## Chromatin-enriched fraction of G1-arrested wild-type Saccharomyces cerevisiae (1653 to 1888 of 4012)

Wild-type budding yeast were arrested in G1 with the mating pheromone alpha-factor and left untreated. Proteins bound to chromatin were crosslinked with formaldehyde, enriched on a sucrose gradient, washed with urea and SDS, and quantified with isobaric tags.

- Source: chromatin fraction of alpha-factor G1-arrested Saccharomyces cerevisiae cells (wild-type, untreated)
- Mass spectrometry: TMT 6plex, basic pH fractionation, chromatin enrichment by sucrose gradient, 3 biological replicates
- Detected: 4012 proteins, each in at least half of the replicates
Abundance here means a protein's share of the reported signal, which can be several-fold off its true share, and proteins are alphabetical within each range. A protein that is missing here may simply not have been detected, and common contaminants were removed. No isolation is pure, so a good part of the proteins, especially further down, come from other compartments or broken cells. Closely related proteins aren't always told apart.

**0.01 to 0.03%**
ABP140 [Q08641]: annotated in: cytoplasm and cytoskeleton; ACF4 [P47129]; AIR2 [Q12476]: annotated in: nucleus; AOS1 [Q06624]; ARG1 [P22768]: annotated in: cytoplasm; ARO7 [P32178]: annotated in: cytoplasm; ARO80 [Q04052]: annotated in: nucleus; ATP4 [P05626]: annotated in: mitochondrion; BTN2 [P53286]: annotated in: cytoplasm and late endosome; CAP1 [P28495]: annotated in: cytoplasm and cytoskeleton; CBP2 [P03874]: annotated in: mitochondrion; CDC16 [P09798]: annotated in: nucleus; CDC31 [P06704]: annotated in: nucleus and cytoplasm; CDC73 [Q06697]: annotated in: nucleus and nucleoplasm; CEX1 [Q12453]: annotated in: cytoplasm; CHS5 [Q12114]: annotated in: Golgi; CIR2 [Q08822]: annotated in: mitochondrion; CMK2 [P22517]; CMR1 [Q12510]: annotated in: cytoplasm and nucleus; COG1 [P53079]: annotated in: Golgi; COQ8 [P27697]: annotated in: mitochondrion; CRM2 [Q12275]: annotated in: vacuole and mitochondrion; CYK3 [Q07533]: annotated in: cytoplasm and bud neck; DCK1 [Q06409]: annotated in: cytoplasm and mitochondrion; DOT5 [P40553]: annotated in: nucleus and chromosome.
EAF6 [P47128]: annotated in: nucleus; ERG24 [P32462]: annotated in: membrane; ETR1 [P38071]: annotated in: mitochondrion; FBP26 [P32604]; FLC2 [P39719]: annotated in: endoplasmic reticulum; GCN5 [Q03330]: annotated in: nucleus and cytoplasm; GDE1 [Q02979]: annotated in: cytoplasm; GDI1 [P39958]: annotated in: cytoplasm; HFD1 [Q04458]: annotated in: lipid droplet and mitochondrion; HSF1 [P10961]: annotated in: nucleus; HXK1 [P04806]; IDI1 [P15496]: annotated in: cytoplasm; IMG2 [P25642]: annotated in: mitochondrion; IMH1 [Q06704]: annotated in: cytoplasm and Golgi; IML1 [P47170]: annotated in: vacuole; IMP2' [P32351]; KSS1 [P14681]: annotated in: nucleus and cytoplasm; LST8 [P41318]: annotated in: cell membrane and vacuole; MAG2 [Q06436]: annotated in: cytoplasm; MET18 [P40469]: annotated in: nucleus; MFT1 [P33441]: annotated in: nucleus; MIC60 [P36112]: annotated in: mitochondrion; MIF2 [P35201]: annotated in: nucleus and chromosome; MNN2 [P38069]: annotated in: Golgi; MOT2 [P34909]: annotated in: cytoplasm and nucleus.
MPS3 [P47069]: annotated in: nucleus and cytoplasm; MRM1 [P25270]: annotated in: mitochondrion; MRP13 [P12686]: annotated in: mitochondrion; MRPL49 [P40858]: annotated in: mitochondrion; MRPS16 [Q02608]: annotated in: mitochondrion; MRS6 [P32864]; MTF2 [P10849]: annotated in: mitochondrion; NAB3 [P38996]: annotated in: nucleus and nucleoplasm; NAT5 [Q08689]: annotated in: cytoplasm; NCB2 [Q92317]: annotated in: nucleus; NCE102 [Q12207]: annotated in: cell membrane; NGL2 [Q03264]: annotated in: cytoplasm and nucleus; PAL1 [Q05518]: annotated in: cell membrane; PAN2 [P53010]: annotated in: cytoplasm; PAN3 [P36102]: annotated in: cytoplasm; PAN5 [P38787]; PEP5 [P12868]: annotated in: vacuole; PEX19 [Q07418]: annotated in: cytoplasm and peroxisome; PIF1 [P07271]: annotated in: nucleus and nucleolus; PKH1 [Q03407]; PRE5 [P40302]: annotated in: cytoplasm and nucleus; PRE9 [P23638]: annotated in: cytoplasm and nucleus; PRK1 [P40494]: annotated in: cytoplasm and cytoskeleton; PST2 [Q12335]: annotated in: secreted; RAD52 [P06778]: annotated in: nucleus.
REH1 [Q06709]: annotated in: cytoplasm; REP1 [P03871]: annotated in: nucleus; REP2 [P03872]: annotated in: nucleus; RET2 [P43621]: annotated in: cytoplasm and Golgi; RGR1 [P19263]: annotated in: nucleus; RHO1 [P06780]: annotated in: cell membrane and endosome membrane; RIT1 [P23796]; RPL15B [P54780]: annotated in: cytoplasm; RQC1 [Q05468]: annotated in: cytoplasm; RRN5 [Q02983]: annotated in: nucleus and nucleolus; RRP42 [Q12277]: annotated in: cytoplasm and nucleus; RRP45 [Q05636]: annotated in: cytoplasm and nucleus; RSM22 [P36056]: annotated in: mitochondrion; SAM4 [Q08985]: annotated in: cytoplasm and nucleus; SAP1 [P39955]; SCC2 [Q04002]: annotated in: nucleus and chromosome; SCW4 [P53334]: annotated in: secreted and cell wall; SCY1 [P53009]; SKI6 [P46948]: annotated in: cytoplasm and nucleus; SLD2 [P34252]: annotated in: nucleus; SLI15 [P38283]: annotated in: nucleus and cytoplasm; SLT2 [Q00772]; SMB1 [P40018]: annotated in: nucleus and cytoplasm; SMI1 [P32566]: annotated in: nucleus; SNF12 [P53628]: annotated in: nucleus.
SNX4 [P47057]: annotated in: cytoplasm and cytosol; SOK2 [P53438]: annotated in: nucleus; SPT2 [P06843]: annotated in: nucleus; SPT20 [P50875]: annotated in: nucleus; SQS1 [P53866]: annotated in: cytoplasm and nucleus; SSE2 [P32590]; STB3 [Q12427]: annotated in: cytoplasm; SYP1 [P25623]: annotated in: bud neck; TAT1 [P38085]: annotated in: membrane; TCD1 [P38756]: annotated in: mitochondrion; THR1 [P17423]; TRM5 [P38793]: annotated in: mitochondrion and nucleus; TRS65 [P32893]: annotated in: cytoplasm and Golgi; TUB2 [P02557]: annotated in: cytoplasm and cytoskeleton; TUB3 [P09734]: annotated in: cytoplasm and cytoskeleton; UFD4 [P33202]; URA6 [P15700]: annotated in: cytoplasm and nucleus; VAM6 [Q07468]: annotated in: vacuole; VPS41 [P38959]: annotated in: vacuole; YER130C [P39959]: annotated in: nucleus; YER156C [P40093]; YGR111W [P53265]; YHC1 [Q05900]: annotated in: nucleus; YIM1 [P28625]: annotated in: lipid droplet and mitochondrion; YLR413W [Q06689]: annotated in: cell membrane.
YMR102C [Q03177]; YMR124W [P39523]; YPT31 [P38555]: annotated in: Golgi.

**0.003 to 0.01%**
AIR1 [P40507]: annotated in: cytoplasm and nucleus; ALG9 [P53868]: annotated in: endoplasmic reticulum; AMN1 [P38285]: annotated in: cytoplasm and nucleus; APE1 [P14904]: annotated in: vacuole; ARG81 [P05085]: annotated in: cytoplasm and nucleus; ATC1 [Q04005]: annotated in: cytoplasm and nucleus; ATG20 [Q07528]: annotated in: endosome membrane and preautophagosomal structure membrane; BUD6 [P41697]; BUD7 [Q08754]: annotated in: Golgi; BUL2 [Q03758]: annotated in: cytoplasm; BYE1 [P36106]: annotated in: nucleus; CCA1 [P21269]: annotated in: mitochondrion and cytoplasm; CDC37 [P06101]: annotated in: cytoplasm; CIR1 [P42940]: annotated in: mitochondrion; COQ1 [P18900]: annotated in: mitochondrion; COQ5 [P49017]: annotated in: mitochondrion.
CSE1 [P33307]: annotated in: cytoplasm and nucleus; CTR86 [P25355]: annotated in: cytoplasm; CWH43 [P25618]: annotated in: cell membrane and endoplasmic reticulum; DCC1 [P25559]; DLD2 [P46681]: annotated in: mitochondrion; ELP4 [Q02884]: annotated in: cytoplasm and nucleus; EMC5 [P40540]: annotated in: endoplasmic reticulum; ERO1 [Q03103]: annotated in: endoplasmic reticulum; ESS1 [P22696]: annotated in: cytoplasm and nucleus; FAL1 [Q12099]: annotated in: nucleus and nucleolus; FAP1 [P53971]: annotated in: cytoplasm and nucleus; FES1 [P38260]: annotated in: cytoplasm; FYV7 [Q12247]: annotated in: nucleus and nucleolus; GET4 [Q12125]: annotated in: cytoplasm; GFD1 [Q04839]: annotated in: cytoplasm and nucleus; GGA2 [P38817]: annotated in: Golgi.
GPI16 [P38875]: annotated in: endoplasmic reticulum; GSC2 [P40989]: annotated in: membrane; HAL1 [Q01766]: annotated in: cytoplasm; HIS6 [P40545]: annotated in: cytoplasm; IRC24 [P40580]; KAP114 [P53067]: annotated in: cytoplasm and nucleus; KSP1 [P38691]: annotated in: nucleus; LAP2 [Q10740]: annotated in: cytoplasm and nucleus; LOA1 [Q06508]: annotated in: lipid droplet and endoplasmic reticulum; LSC1 [P53598]: annotated in: mitochondrion; LSM1 [P47017]: annotated in: nucleus and cytoplasm; LSM2 [P38203]: annotated in: nucleus and nucleolus; LTP1 [P40347]: annotated in: cytoplasm; MDM38 [Q08179]: annotated in: mitochondrion; MDR1 [P53258]: annotated in: cytoplasm; MGS1 [P40151]: annotated in: nucleus.
MLC2 [Q06580]: annotated in: bud neck; MLH2 [Q07980]: annotated in: nucleus; MNP1 [P53163]: annotated in: mitochondrion; MRPL17 [P36528]: annotated in: mitochondrion; MSH3 [P25336]: annotated in: nucleus; MSI1 [P13712]: annotated in: cytoplasm and nucleus; MSN5 [P52918]; MSS11 [Q03825]: annotated in: cytoplasm and nucleus; NBR9 [Q08954]: annotated in: cytoplasm; NPC2 [Q12408]: annotated in: vacuole; OCH1 [P31755]: annotated in: endoplasmic reticulum and Golgi; OGG1 [P53397]: annotated in: nucleus; PAH1 [P32567]: annotated in: cytoplasm and nucleus; PAM1 [P37304]; PAM16 [P42949]: annotated in: mitochondrion; PAP1 [P29468]: annotated in: nucleus.
PDX3 [P38075]: annotated in: mitochondrion; POP2 [P39008]: annotated in: cytoplasm and nucleus; PPM2 [Q08282]: annotated in: cytoplasm and mitochondrion; PRE10 [P21242]: annotated in: cytoplasm and nucleus; PRP46 [Q12417]: annotated in: cytoplasm and nucleus; PRS4 [P38063]: annotated in: cytoplasm; PTC2 [P39966]: annotated in: nucleus and cytoplasm; PUP1 [P25043]: annotated in: cytoplasm and nucleus; PYC1 [P11154]: annotated in: cytoplasm; RPC11 [Q04307]: annotated in: nucleus and nucleolus; RPL26A [P05743]: annotated in: cytoplasm; RPS29A [P41057]: annotated in: cytoplasm; SAM50 [P53969]: annotated in: mitochondrion; SBE22 [P38814]: annotated in: cytoplasm and Golgi; SCD6 [P45978]: annotated in: cytoplasm and p-body; SCS7 [Q03529]: annotated in: endoplasmic reticulum.
SEC10 [Q06245]; SEC5 [P89102]; SOV1 [Q04748]: annotated in: mitochondrion; STB6 [P36085]; STE6 [P12866]: annotated in: membrane; SWI4 [P25302]; TAE1 [P38340]: annotated in: cytoplasm; TAN1 [P53072]: annotated in: cytoplasm and nucleus; TBS1 [P38114]: annotated in: nucleus and mitochondrion; TDH1 [P00360]: annotated in: cytoplasm; TGL5 [Q12043]: annotated in: lipid droplet; TIP41 [Q12199]: annotated in: cytoplasm and nucleus; TYW3 [P53177]; UBP1 [P25037]; URC2 [Q04411]: annotated in: cytoplasm and nucleus; VAN1 [P23642]: annotated in: endoplasmic reticulum and Golgi.
VHC1 [P38329]: annotated in: vacuole; YKU70 [P32807]: annotated in: nucleus and chromosome; YMC2 [P38087]: annotated in: mitochondrion; YMR315W [Q04869]; YNL108C [P53929]; YOR385W [Q08909]: annotated in: cytoplasm; YPT52 [P36018]: annotated in: cell membrane and endoplasmic reticulum; YPT6 [Q99260]: annotated in: cell membrane; YPT7 [P32939]: annotated in: late endosome and vacuole; YRA2 [P36036]: annotated in: nucleus; YRB30 [P53107]: annotated in: cytoplasm and nucleus; ZPR1 [P53303]: annotated in: cytoplasm and nucleus.